**Ferritin (Fer2) in Oryza sativa**

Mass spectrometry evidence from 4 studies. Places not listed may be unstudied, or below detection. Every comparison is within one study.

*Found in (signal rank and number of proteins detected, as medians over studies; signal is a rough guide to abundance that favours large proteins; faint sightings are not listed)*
* seedling: no. 160 of 4200 (1 study)
* shoot: no. 400 of 4300 (1 study)
* shoot (Oryza sativa with Rhizoctonia solani): no. 460 of 4300 (1 study)
* leaf: no. 1900 of 8200 (2 studies, 1600 to 2100)

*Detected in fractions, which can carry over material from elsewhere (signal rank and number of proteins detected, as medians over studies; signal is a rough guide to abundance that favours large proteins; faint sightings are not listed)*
* shoot, extracellular vesicles (Oryza sativa with Rhizoctonia solani): no. 670 of 3300 (1 study)
* shoot, extracellular vesicles: no. 1000 of 3900 (1 study)